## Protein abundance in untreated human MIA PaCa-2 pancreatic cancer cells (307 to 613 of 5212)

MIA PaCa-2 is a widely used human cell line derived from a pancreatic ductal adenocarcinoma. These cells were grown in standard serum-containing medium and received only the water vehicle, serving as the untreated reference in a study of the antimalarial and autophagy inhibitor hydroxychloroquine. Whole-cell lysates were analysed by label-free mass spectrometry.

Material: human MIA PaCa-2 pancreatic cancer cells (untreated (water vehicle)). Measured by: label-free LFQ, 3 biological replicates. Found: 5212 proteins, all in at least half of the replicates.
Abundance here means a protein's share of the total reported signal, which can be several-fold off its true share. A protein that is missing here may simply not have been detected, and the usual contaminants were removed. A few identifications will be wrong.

Symbol	Accession	Protein name	Abundance (ppm)
H2AZ2/H2AZ1	Q71UI9	Histone H2A.V	700
PPP2R1A	P30153	Serine/threonine-protein phosphatase 2A 65 kDa regulatory subunit A alpha isoform	700
EIF2S1	P05198	Eukaryotic translation initiation factor 2 subunit 1	700
WARS1	P23381	Tryptophan--tRNA ligase, cytoplasmic	690
PLIN3	O60664	Perilipin-3	690
RPL34	P49207	Large ribosomal subunit protein eL34	690
IMPDH2	P12268	Inosine-5'-monophosphate dehydrogenase 2	690
DDT/DDTL	P30046	D-dopachrome decarboxylase	680
ADI1	Q9BV57	Acireductone dioxygenase	680
RAB7A	P51149	Ras-related protein Rab-7a	680
DHX9	Q08211	ATP-dependent RNA helicase A	680
PPA1	Q15181	Inorganic pyrophosphatase	680
RBBP7	Q16576	Histone-binding protein RBBP7	680
GNPDA1	P46926	Glucosamine-6-phosphate deaminase 1	680
ECHS1	P30084	Enoyl-CoA hydratase, mitochondrial	670
FKBP4	Q02790	Peptidyl-prolyl cis-trans isomerase FKBP4	670
CCT5	P48643	T-complex protein 1 subunit epsilon	660
PRDX4	Q13162	Peroxiredoxin-4	650
KHSRP	Q92945	Far upstream element-binding protein 2	650
PSMA6	P60900	Proteasome subunit alpha type-6	650
RPL27A	P46776	Large ribosomal subunit protein uL15	650
KRT19	P08727	Keratin, type I cytoskeletal 19	640
EIF4G1	Q04637	Eukaryotic translation initiation factor 4 gamma 1	640
ALDH7A1	P49419	Alpha-aminoadipic semialdehyde dehydrogenase	640
PRPS2	P11908	Ribose-phosphate pyrophosphokinase 2	630
ACLY	P53396	ATP-citrate synthase	630
SNRPB	P14678	Small nuclear ribonucleoprotein-associated proteins B and B'	630
PFN2	P35080	Profilin-2	630
TRIO	O75962	Triple functional domain protein	630
DDX3X/DDX3Y	O00571	ATP-dependent RNA helicase DDX3X	630
TUBB4A	P04350	Tubulin beta-4A chain	630
FAU	P62861	Ubiquitin-like FUBI-ribosomal protein eS30 fusion protein	630
RUVBL2	Q9Y230	RuvB-like 2	630
MT2A/MT1G	P02795	Metallothionein-2	630
BLVRB	P30043	Flavin reductase (NADPH)	630
CAPZA2	P47755	F-actin-capping protein subunit alpha-2	630
COTL1	Q14019	Coactosin-like protein	620
RPS23	P62266	Small ribosomal subunit protein uS12	620
HSP90B1	P14625	Endoplasmin	620
PSMB4	P28070	Proteasome subunit beta type-4	620
PHB1	P35232	Prohibitin 1	620
LMNB1	P20700	Lamin-B1	620
KHDRBS1	Q07666	KH domain-containing, RNA-binding, signal transduction-associated protein 1	610
PSMA3	P25788	Proteasome subunit alpha type-3	610
ARPC3	O15145	Actin-related protein 2/3 complex subunit 3	610
XRCC6	P12956	X-ray repair cross-complementing protein 6	610
PAICS	P22234	Bifunctional phosphoribosylaminoimidazole carboxylase/phosphoribosylaminoimidazole succinocarboxamide synthetase	610
UBE2V1	Q13404	Ubiquitin-conjugating enzyme E2 variant 1	600
TALDO1	P37837	Transaldolase	600
GMPS	P49915	GMP synthase [glutamine-hydrolyzing]	600
HNRNPF	P52597	Heterogeneous nuclear ribonucleoprotein F	600
PSMB2	P49721	Proteasome subunit beta type-2	600
TUBB8	Q3ZCM7	Tubulin beta-8 chain	600
DYNLL1	P63167	Dynein light chain 1, cytoplasmic	590
MAP2K2	P36507	Dual specificity mitogen-activated protein kinase kinase 2	590
CACYBP	Q9HB71	Calcyclin-binding protein	590
TFRC	P02786	Transferrin receptor protein 1	590
GLRX3	O76003	Glutaredoxin-3	590
PSMA7	O14818	Proteasome subunit alpha type-7	590
ACTN1	P12814	Alpha-actinin-1	580
UBE2I	P63279	SUMO-conjugating enzyme UBC9	580
ACOT7	O00154	Cytosolic acyl coenzyme A thioester hydrolase	580
MAT2A	P31153	S-adenosylmethionine synthase isoform type-2	580
JPT1	Q9UK76	Jupiter microtubule associated homolog 1	580
FTL	P02792	Ferritin light chain	580
WDR1	O75083	WD repeat-containing protein 1	570
CAPZA1	P52907	F-actin-capping protein subunit alpha-1	570
RAB11B	Q15907	Ras-related protein Rab-11B	570
CAPN2	P17655	Calpain-2 catalytic subunit	570
PSMC4	P43686	26S proteasome regulatory subunit 6B	570
EIF2S3/EIF2S3B	P41091	Eukaryotic translation initiation factor 2 subunit 3	570
G3BP1	Q13283	Ras GTPase-activating protein-binding protein 1	560
XRCC5	P13010	X-ray repair cross-complementing protein 5	560
ALYREF	Q86V81	THO complex subunit 4	560
RNH1	P13489	Ribonuclease inhibitor	560
FLNA	P21333	Filamin-A	550
PARP1	P09874	Poly [ADP-ribose] polymerase 1	550
APMAP	Q9HDC9	Adipocyte plasma membrane-associated protein	540
PSMB6	P28072	Proteasome subunit beta type-6	540
ELOB	Q15370	Elongin-B	540
CAPN1	P07384	Calpain-1 catalytic subunit	540
CYB5B	O43169	Cytochrome b5 type B	540
EIF1AX/EIF1AY	P47813	Eukaryotic translation initiation factor 1A, X-chromosomal	540
SLC25A32	Q9H2D1	Solute carrier family 25 member 32	540
SRP14	P37108	Signal recognition particle 14 kDa protein	540
GARS1	P41250	Glycine--tRNA ligase	540
KIF5B	P33176	Kinesin-1 heavy chain	540
FDPS	P14324	Farnesyl pyrophosphate synthase	540
ATP5PB	P24539	ATP synthase peripheral stalk subunit b, mitochondrial	530
CHORDC1	Q9UHD1	Cysteine and histidine-rich domain-containing protein 1	530
TUBA1C	Q9BQE3	Tubulin alpha-1C chain	530
PSMA1	P25786	Proteasome subunit alpha type-1	530
MTHFD1	P11586	C-1-tetrahydrofolate synthase, cytoplasmic	520
DNAJA1	P31689	DnaJ homolog subfamily A member 1	520
CAD	P27708	Multifunctional protein CAD	520
RAD23B	P54727	UV excision repair protein RAD23 homolog B	520
PSMA4	P25789	Proteasome subunit alpha type-4	520
UBFD1	O14562	Ubiquitin domain-containing protein UBFD1	520
MYH9	P35579	Myosin-9	520
SRSF7	Q16629	Serine/arginine-rich splicing factor 7	510
RPN1	P04843	Dolichyl-diphosphooligosaccharide--protein glycosyltransferase subunit 1	510
SRSF1	Q07955	Serine/arginine-rich splicing factor 1	510
HNRNPAB	Q99729	Heterogeneous nuclear ribonucleoprotein A/B	510
SRSF6	Q13247	Serine/arginine-rich splicing factor 6	500
ATP5F1C	P36542	ATP synthase F(1) complex subunit gamma, mitochondrial	500
ANP32B	Q92688	Acidic leucine-rich nuclear phosphoprotein 32 family member B	500
RLIG1	Q8N999	RNA ligase 1	500
EIF4H	Q15056	Eukaryotic translation initiation factor 4H	500
PPP1CA	P62136	Serine/threonine-protein phosphatase PP1-alpha catalytic subunit	500
GSTO1	P78417	Glutathione S-transferase omega-1	500
SOD2	P04179	Superoxide dismutase [Mn], mitochondrial	490
SNRPD1	P62314	Small nuclear ribonucleoprotein Sm D1	490
ARPC1B	O15143	Actin-related protein 2/3 complex subunit 1B	490
CSE1L	P55060	Exportin-2	490
ATP5PO	P48047	ATP synthase peripheral stalk subunit OSCP, mitochondrial	490
FAM162A	Q96A26	Protein FAM162A	490
ANXA5	P08758	Annexin A5	490
FH	P07954	Fumarate hydratase, mitochondrial	490
LASP1	Q14847	LIM and SH3 domain protein 1	490
CAPZB	P47756	F-actin-capping protein subunit beta	490
NARS1	O43776	Asparagine--tRNA ligase, cytoplasmic	490
MTCL1	Q9Y4B5	Microtubule cross-linking factor 1	480
COX4I1	P13073	Cytochrome c oxidase subunit 4 isoform 1, mitochondrial	480
PNP	P00491	Purine nucleoside phosphorylase	480
SND1	Q7KZF4	Staphylococcal nuclease domain-containing protein 1	480
EIF3B	P55884	Eukaryotic translation initiation factor 3 subunit B	480
YWHAH	Q04917	14-3-3 protein eta	480
NUBP2	Q9Y5Y2	Cytosolic Fe-S cluster assembly factor NUBP2	480
RAB2A	P61019	Ras-related protein Rab-2A	480
CDK1	P06493	Cyclin-dependent kinase 1	480
SMS	P52788	Spermine synthase	470
HNRNPH3	P31942	Heterogeneous nuclear ribonucleoprotein H3	470
PRMT1	Q99873	Protein arginine N-methyltransferase 1	470
TPM4	P67936	Tropomyosin alpha-4 chain	470
SORD	Q00796	Sorbitol dehydrogenase	470
SRSF2	Q01130	Serine/arginine-rich splicing factor 2	470
CSNK2B	P67870	Casein kinase II subunit beta	470
OSBPL1A	Q9BXW6	Oxysterol-binding protein-related protein 1	470
SEC61B	P60468	Protein transport protein Sec61 subunit beta	470
CDV3	Q9UKY7	Protein CDV3 homolog	460
NAP1L1	P55209	Nucleosome assembly protein 1-like 1	460
KPNA2	P52292	Importin subunit alpha-1	460
SF3B3	Q15393	Splicing factor 3B subunit 3	460
RPL37A	P61513	Large ribosomal subunit protein eL43	460
PRDX5	P30044	Peroxiredoxin-5, mitochondrial	460
EIF4A3	P38919	Eukaryotic initiation factor 4A-III	460
EIF6	P56537	Eukaryotic translation initiation factor 6	460
CDC37	Q16543	Hsp90 co-chaperone Cdc37	460
MATR3	P43243	Matrin-3	460
APEX1	P27695	DNA repair nuclease/redox regulator APEX1	460
MTPN	P58546	Myotrophin	460
RAC1/RAC2	P63000	Ras-related C3 botulinum toxin substrate 1	460
BANF1	O75531	Barrier-to-autointegration factor	450
PFKP	Q01813	ATP-dependent 6-phosphofructokinase, platelet type	450
SERPINB6	P35237	Serpin B6	450
PDCD5	O14737	Programmed cell death protein 5	450
ACTR3	P61158	Actin-related protein 3	450
DLD	P09622	Dihydrolipoyl dehydrogenase, mitochondrial	450
IPO7	O95373	Importin-7	450
TUBB6	Q9BUF5	Tubulin beta-6 chain	450
RAB5C	P51148	Ras-related protein Rab-5C	450
ZYX	Q15942	Zyxin	450
SNRPC	P09234	U1 small nuclear ribonucleoprotein C	450
AARS1	P49588	Alanine--tRNA ligase, cytoplasmic	450
ELOC	Q15369	Elongin-C	450
ILF2	Q12905	Interleukin enhancer-binding factor 2	440
CNBP	P62633	CCHC-type zinc finger nucleic acid binding protein	440
MACROH2A1	O75367	Core histone macro-H2A.1	440
LRPPRC	P42704	Leucine-rich PPR motif-containing protein, mitochondrial	440
MYBBP1A	Q9BQG0	Myb-binding protein 1A	440
HADHA	P40939	Trifunctional enzyme subunit alpha, mitochondrial	440
MAGOHB	Q96A72	Protein mago nashi homolog 2	440
EBP	Q15125	3-beta-hydroxysteroid-Delta(8),Delta(7)-isomerase	440
SLIRP	Q9GZT3	SRA stem-loop-interacting RNA-binding protein, mitochondrial	440
GLUD1	P00367	Glutamate dehydrogenase 1, mitochondrial	440
TARS1	P26639	Threonine--tRNA ligase 1, cytoplasmic	440
TMPO	P42166	Lamina-associated polypeptide 2, isoform alpha	440
NASP	P49321	Nuclear autoantigenic sperm protein	440
PSMB7	Q99436	Proteasome subunit beta type-7	430
LIMA1	Q9UHB6	LIM domain and actin-binding protein 1	430
ATIC	P31939	Bifunctional purine biosynthesis protein ATIC	430
EIF4A2	Q14240	Eukaryotic initiation factor 4A-II	430
GANAB	Q14697	Neutral alpha-glucosidase AB	430
MAP4	P27816	Microtubule-associated protein 4	430
EIF5	P55010	Eukaryotic translation initiation factor 5	420
PPP1R2/PPP1R2B	P41236	Protein phosphatase inhibitor 2	420
RAB1B	Q9H0U4	Ras-related protein Rab-1B	420
TXNL1	O43396	Thioredoxin-like protein 1	420
CBX3	Q13185	Chromobox protein homolog 3	420
RPS24	P62847	Small ribosomal subunit protein eS24	420
PSMD12	O00232	26S proteasome non-ATPase regulatory subunit 12	420
PSMC1	P62191	26S proteasome regulatory subunit 4	420
BSG	P35613	Basigin	420
PODXL	O00592	Podocalyxin	420
RBM8A	Q9Y5S9	RNA-binding protein 8A	420
CBR1	P16152	Carbonyl reductase [NADPH] 1	420
SRSF5	Q13243	Serine/arginine-rich splicing factor 5	420
EIF4B	P23588	Eukaryotic translation initiation factor 4B	410
MYL12A/MYL12B	P19105	Myosin regulatory light chain 12A	410
XPO1	O14980	Exportin-1	410
BID	P55957	BH3-interacting domain death agonist	410
PSMC5	P62195	26S proteasome regulatory subunit 8	410
CAPNS1	P04632	Calpain small subunit 1	410
MYH10	P35580	Myosin-10	410
MYL3/MYL1	P08590	Myosin light chain 3	410
ACAT1	P24752	Acetyl-CoA acetyltransferase, mitochondrial	400
IQGAP2	Q13576	Ras GTPase-activating-like protein IQGAP2	400
HADHB	P55084	Trifunctional enzyme subunit beta, mitochondrial	400
ADH5	P11766	Alcohol dehydrogenase class-3	400
QARS1	P47897	Glutamine--tRNA ligase	400
ADISSP	Q9GZN8	Adipose-secreted signaling protein	400
PLP2	Q04941	Proteolipid protein 2	400
HMGA1	P17096	High mobility group protein HMG-I/HMG-Y	400
GSPT1	P15170	Eukaryotic peptide chain release factor GTP-binding subunit ERF3A	400
TGM2	P21980	Protein-glutamine gamma-glutamyltransferase 2	400
PRKDC	P78527	DNA-dependent protein kinase catalytic subunit	400
KPNA4	O00629	Importin subunit alpha-3	400
SKP1	P63208	S-phase kinase-associated protein 1	400
FTH1	P02794	Ferritin heavy chain	390
KARS1	Q15046	Lysine--tRNA ligase	390
TPD52L2	O43399	Tumor protein D54	390
EIF3A	Q14152	Eukaryotic translation initiation factor 3 subunit A	390
ACTR2	P61160	Actin-related protein 2	390
SSBP1	Q04837	Single-stranded DNA-binding protein, mitochondrial	390
VDAC2	P45880	Non-selective voltage-gated ion channel VDAC2	390
RCC2	Q9P258	Protein RCC2	390
CDK12	Q9NYV4	Cyclin-dependent kinase 12	390
GNB2	P62879	Guanine nucleotide-binding protein G(I)/G(S)/G(T) subunit beta-2	390
DNPH1	O43598	5-hydroxymethyl-dUMP N-hydrolase	390
VAPA	Q9P0L0	Vesicle-associated membrane protein-associated protein A	390
ESD	P10768	S-formylglutathione hydrolase	390
SNRPE	P62304	Small nuclear ribonucleoprotein E	390
S100A13	Q99584	Protein S100-A13	390
VASP	P50552	Vasodilator-stimulated phosphoprotein	380
TOP1	P11387	DNA topoisomerase 1	380
AHSA1	O95433	Activator of 90 kDa heat shock protein ATPase homolog 1	380
TTLL12	Q14166	Tubulin--tyrosine ligase-like protein 12	380
SNRPD3	P62318	Small nuclear ribonucleoprotein Sm D3	380
ETF1	P62495	Eukaryotic peptide chain release factor subunit 1	380
HDAC1	Q13547	Histone deacetylase 1	380
PSMD4	P55036	26S proteasome non-ATPase regulatory subunit 4	380
TRAP1	Q12931	Heat shock protein 75 kDa, mitochondrial	380
EIF1	P41567	Eukaryotic translation initiation factor 1	380
PSMD11	O00231	26S proteasome non-ATPase regulatory subunit 11	380
ANXA6	P08133	Annexin A6	380
DDX21	Q9NR30	Nucleolar RNA helicase 2	380
PPIF	P30405	Peptidyl-prolyl cis-trans isomerase F, mitochondrial	380
RHOA	P61586	Transforming protein RhoA	380
CMPK1	P30085	UMP-CMP kinase	370
CTSD	P07339	Cathepsin D	370
CYC1	P08574	Cytochrome c1, heme protein, mitochondrial	370
HPRT1	P00492	Hypoxanthine-guanine phosphoribosyltransferase	370
SNRPF	P62306	Small nuclear ribonucleoprotein F	370
NAXE	Q8NCW5	NAD(P)H-hydrate epimerase	370
OAT	P04181	Ornithine aminotransferase, mitochondrial	370
NDUFAB1	O14561	Acyl carrier protein, mitochondrial	370
UBA2	Q9UBT2	SUMO-activating enzyme subunit 2	370
MCM3	P25205	DNA replication licensing factor MCM3	370
PSMD14	O00487	26S proteasome non-ATPase regulatory subunit 14	370
CMBL	Q96DG6	Carboxymethylenebutenolidase homolog	370
SUCLG1	P53597	Succinate--CoA ligase [ADP/GDP-forming] subunit alpha, mitochondrial	370
TRA2B	P62995	Transformer-2 protein homolog beta	360
SRP9	P49458	Signal recognition particle 9 kDa protein	360
SAR1A	Q9NR31	Small COPII coat GTPase SAR1A	360
ATP5F1D	P30049	ATP synthase F(1) complex subunit delta, mitochondrial	360
BRIX1	Q8TDN6	Ribosome biogenesis protein BRX1 homolog	360
CAPG	P40121	Macrophage-capping protein	360
LRRC47	Q8N1G4	Leucine-rich repeat-containing protein 47	360
DFFA	O00273	DNA fragmentation factor subunit alpha	360
PRPF19	Q9UMS4	Pre-mRNA-processing factor 19	360
PPP1CB	P62140	Serine/threonine-protein phosphatase PP1-beta catalytic subunit	360
PSMA2	P25787	Proteasome subunit alpha type-2	360
MCM2	P49736	DNA replication licensing factor MCM2	360
SF1	Q15637	Splicing factor 1	360
SUGT1	Q9Y2Z0	Protein SGT1 homolog	360
EIF3D	O15371	Eukaryotic translation initiation factor 3 subunit D	360
SEPTIN2	Q15019	Septin-2	360
CTTN	Q14247	Src substrate cortactin	360
TMED10	P49755	Transmembrane emp24 domain-containing protein 10	350
PSME1	Q06323	Proteasome activator complex subunit 1	350
ATOX1	O00244	Copper transport protein ATOX1	350
CAPRIN1	Q14444	Caprin-1	350
PFKL	P17858	ATP-dependent 6-phosphofructokinase, liver type	350
PSMB3	P49720	Proteasome subunit beta type-3	350
SNU13	P55769	NHP2-like protein 1	350
RARS1	P54136	Arginine--tRNA ligase, cytoplasmic	350
ARF4	P18085	ADP-ribosylation factor 4	350
PPP2CB	P62714	Serine/threonine-protein phosphatase 2A catalytic subunit beta isoform	350
ARPC4	P59998	Actin-related protein 2/3 complex subunit 4	350
RCN1	Q15293	Reticulocalbin-1	350
PSMC2	P35998	26S proteasome regulatory subunit 7	350
DYNC1H1	Q14204	Cytoplasmic dynein 1 heavy chain 1	350
ESPL1	Q14674	Separin	350
UBE2D3	P61077	Ubiquitin-conjugating enzyme E2 D3	350
DDX6	P26196	Probable ATP-dependent RNA helicase DDX6	350
CORO1C	Q9ULV4	Coronin-1C	350
PSMD1	Q99460	26S proteasome non-ATPase regulatory subunit 1	340
TXNDC17	Q9BRA2	Thioredoxin domain-containing protein 17	340
GOT1	P17174	Aspartate aminotransferase, cytoplasmic	340
G3BP2	Q9UN86	Ras GTPase-activating protein-binding protein 2	340
TECR	Q9NZ01	Very-long-chain enoyl-CoA reductase	340
MARCKSL1	P49006	MARCKS-related protein	340
AK2	P54819	Adenylate kinase 2, mitochondrial	340
AKR1B1	P15121	Aldo-keto reductase family 1 member B1	340
MCM6	Q14566	DNA replication licensing factor MCM6	340
FUBP1	Q96AE4	Far upstream element-binding protein 1	340
CRYZ	Q08257	Quinone oxidoreductase	340